## Polar metabolites of a mouse hind-limb soft tissue sarcoma model (HILIC negative mode)

In this genetically engineered model, 4-hydroxytamoxifen injected into the gastrocnemius activates Pax7-CreER in muscle satellite cells. This deletes p53 and turns on oncogenic Nras G12D, giving rise to soft tissue sarcomas. Tumours were collected after a 6 h fast. Polar metabolites were extracted in cold 80% methanol and measured by hydrophilic interaction LC-MS in negative ion mode.

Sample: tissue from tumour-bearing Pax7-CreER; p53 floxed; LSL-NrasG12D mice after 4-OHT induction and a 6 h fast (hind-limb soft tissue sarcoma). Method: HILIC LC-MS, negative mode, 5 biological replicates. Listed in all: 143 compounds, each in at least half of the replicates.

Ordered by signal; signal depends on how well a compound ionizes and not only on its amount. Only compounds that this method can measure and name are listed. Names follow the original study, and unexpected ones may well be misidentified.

- Lactic acid
- Taurine
- IMP
- Glucose 6-phosphate or Fructose 6-phosphate
- Palmitic acid
- Carnosine
- Leucine or Isoleucine
- FA 18:1
- FA 18:2
- Glutamic acid
- myo-Inositol
- Citric acid or Isocitric acid
- Malic acid
- Stearic acid
- AMP
- Pyrophosphate
- Glycerol 3-phosphate
- Hypoxanthine
- Lysine
- Inosine
- Xanthine
- Palmitoleic acid
- Arachidonic acid
- UMP
- Propionic acid
- Pyruvic acid
- Aspartic acid
- Tryptophan
- Myristic acid
- Valine
- 3-Hydroxybutyric acid
- Uridine
- ADP-ribose
- Arginine
- DHA
- Succinic acid
- 3-Methyl-2-oxovaleric acid or 4-Methyl-2-oxovaleric acid
- Ribose phosphate
- Gulonic acid
- ADP
- Fumaric acid
- Dihydroxyacetone phosphate
- Glucose
- Erythrose 4-phosphate
- 9(10)-EpOME or 12(13)-EpOME
- UDP-N-acetylglucosamine or UDP-N-acetylgalactosamine
- Cytidine
- Threonic acid
- Uracil
- GMP
- Hexitol
- N-Acetylaspartic acid or 2-Amino-3-oxoadipic acid
- 3-Phosphoglyceric acid or 2-Phosphoglyceric acid
- CMP
- Lauric acid
- Nonanoic acid
- Capric acid
- Fructose 1,6-bisphosphate
- Docosapentaenoic acid
- 3,6-Dihydroxytetradec-8-enoic acid
- Acetoacetic acid
- UDP-glucose or UDP-galactose
- FA 20:3
- Margaric acid
- Pentadecanoic acid
- Pentitol
- FA 14:1
- Eicosenoic acid
- 2-Methylglutaconic acid
- 2-Hydroxyglutaric acid
- Xylonic acid or Lyxonic acid
- beta-Hydroxy-beta-methylbutyric acid
- KDN
- Itaconic acid or Mesaconic acid
- UDP
- Guanosine
- Sedoheptulose 7-phosphate
- cis-Aconitic acid
- GDP
- Fucose 1-phosphate
- Thymidine
- Glucosamine 6-phosphate
- Erythrulose
- Pyroglutamic acid or 1-Pyrroline-3-hydroxy-5-carboxylic acid
- Deoxyuridine
- 16-Hydroxypalmitic acid
- Azelaic acid
- Cysteic acid
- Fructoselysine 3-phosphate
- ATP
- Hypotaurine
- Phosphoenolpyruvic acid
- 6-Phosphogluconic acid
- Argininosuccinic acid
- Deoxyinosine
- gamma-Glutamyl-2-aminobutyric acid
- 4-Hydroperoxy-2-nonenal
- N-Acetylserylaspartic acid
- N-Formylglycinamide ribonucleotide
- 4-Hydroxydodec-6-enoic acid
- 6-Hydroxytetradeca-2,4,8-trienoic acid
- 3-Methyl-2-oxobutanoic acid
- Deoxyribose 5-phosphate or Deoxyribose 1-phosphate
- N-Acetylglutamic acid
- 10-Hydroxydecanoic acid
- NADH
- CDP
- Galactosylglycerol
- 12-Hydroxydodecanoic acid
- 11'-Carboxy-alpha-chromanol
- 3-Hydroxyanthranilic acid
- Pristanic acid
- Fucose
- Dihydroxyoctadecenoic acid
- Cholesterol sulfate
- trans-4,5-Epoxy-2(E)-decenal
- Glucuronic acid 1-phosphate
- 2-Oxoglutaric acid
- 14-Hydroxytetradecanoic acid
- Fructosylglycine
- Methylcitric acid
- Glycylphenylalanine
- 5-Aminoimidazole-4-carboxamide ribotide
- UDP-glucuronic acid
- Phosphoserine
- Phosphocreatine
- Hexadecanedioic acid
- Sedoheptulose 1,7-bisphosphate
- N-Formiminoglutamic acid
- dUMP
- Fructosyllysine
- Pantothenic acid
- 2-Aminomuconic acid
- 12,13-Epoxy-9-hydroperoxy-10-octadecenoic acid
- Taurodeoxycholic acid or Taurochenodeoxycholic acid
- UTP
- GTP
- N-Carbamoylaspartic acid
- 4-Pyridoxic acid
- Glycinamide ribonucleotide
- Dihydroorotic acid
- N-Acetylcystathionine
- Allantoic acid

Lactate is the most abundant signal, with taurine, IMP and hexose phosphates following and carnosine also high. Carnosine is a muscle dipeptide, so part of the signal may come from residual muscle within tumours that grow inside the gastrocnemius. High IMP alongside little ATP points to nucleotide breakdown during collection.